**UGT74E2 (UDP-glycosyltransferase 74E2) in Arabidopsis thaliana**

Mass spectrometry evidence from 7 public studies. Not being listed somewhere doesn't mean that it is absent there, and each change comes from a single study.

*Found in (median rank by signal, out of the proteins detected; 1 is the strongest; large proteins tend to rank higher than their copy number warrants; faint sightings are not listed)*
• seedling | #2500 of 4700 (2 studies, 2000 to 3100)
• seed | #3900 of 7800 (1 study)
• whole plant | #4100 of 7400 (2 studies, 2400 to 5700)

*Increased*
• ciaf1-1 mutant vs wild type Col-0, in leaves of mature rosette of Arabidopsis thaliana: 2.2× (n=2)
• nitrogen starvation vs control with nitrogen, in Arabidopsis thaliana Col-0 plants: 3.6× (n=4)
• nitrogen starvation vs control with nitrogen, in atg5 knockout, in Arabidopsis thaliana plants: 10× (n=4)
• nitrogen starvation vs control with nitrogen, in atg7 knockout, in Arabidopsis thaliana plants: 8.8× (n=4)
• nitrogen starvation vs control with nitrogen, in atg8 nine-gene mutant, in Arabidopsis thaliana plants: 5.8× (n=4)

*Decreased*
• 96 h white light vs 0 h (etiolated), in whole seedlings of Arabidopsis thaliana Col-0 grown 3 days in the dark: 2.6× (n=3)